Title: TCDM_03509 (isoleucine--tRNA ligase) in Trypanosoma cruzi

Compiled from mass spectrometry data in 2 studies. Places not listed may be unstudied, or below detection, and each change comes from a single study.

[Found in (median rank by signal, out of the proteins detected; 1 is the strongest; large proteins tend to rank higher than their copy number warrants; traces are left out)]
cultured cells (Trypanosoma cruzi with Rattus norvegicus); rank 180 of 3100 (1 study)
cultured cells; rank 350 of 3400 (2 studies, 320 to 380)

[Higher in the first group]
amastigotes vs epimastigotes [Trypanosoma cruzi Sylvio X10 amastigotes purified from infected H9-C2 cardiomyocyte cultures vs Trypanosoma cruzi Sylvio X10 epimastigotes from axenic culture]: 2x (n=4)
cell-derived trypomastigotes vs epimastigotes [Trypanosoma cruzi Sylvio X10 cell culture-derived trypomastigotes from infected H9-C2 cardiomyocyte cultures vs Trypanosoma cruzi Sylvio X10 epimastigotes from axenic culture]: 2.4x (n=4)